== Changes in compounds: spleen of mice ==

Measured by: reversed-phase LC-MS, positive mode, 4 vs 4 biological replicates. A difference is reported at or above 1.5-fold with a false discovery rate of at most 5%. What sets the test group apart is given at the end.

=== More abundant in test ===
molecule,factor
Cystine,2.6x
gamma-Glutamylalanine,2.5x
CAR 16:0;OH,2.1x
Kynurenine,1.9x
gamma-Glutamylcysteine,1.9x
CAR 10:0;OH,1.8x
gamma-Glutamyl-gamma-aminobutyric acid,1.8x
CAR 14:0;OH,1.8x
Histidine,1.8x
CAR 12:0;OH,1.8x
Indole,1.7x
Argininosuccinic acid,1.7x
Tryptophan,1.6x

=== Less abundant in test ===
compound,factor
Cytosine,5.2x
Dimethylglycine,5x
Cytidine,4.4x
Hypoxanthine,3.2x
CAR 4:0,2.7x
Aspartic acid,2.5x
Glutamic acid,2.4x
Carnitine,2.3x
Phosphoserine,2.1x
Acetylcholine,2.1x
5'-Methylthioadenosine,1.9x
CAR 2:0,1.7x

The comparison: 7 Gy irradiation vs not irradiated, both saline-infused. Saline-infused mice, the control arm of an iron-overload model, were either left alone or given 7 Gy of caesium-137 gamma radiation in two fractions three hours apart. Spleens were taken four days later and their polar metabolites measured by LC-MS. This dose is near the lethal range for mice and depletes radiosensitive lymphocytes and haematopoietic cells.

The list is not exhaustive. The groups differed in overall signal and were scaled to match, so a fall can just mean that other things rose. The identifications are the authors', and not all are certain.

Cytosine, cytidine, dimethylglycine and hypoxanthine fall several-fold, while cystine, gamma-glutamyl dipeptides, kynurenine and several hydroxylated acylcarnitines rise. Loss of proliferating lymphoid cells from the irradiated spleen probably contributes to these shifts.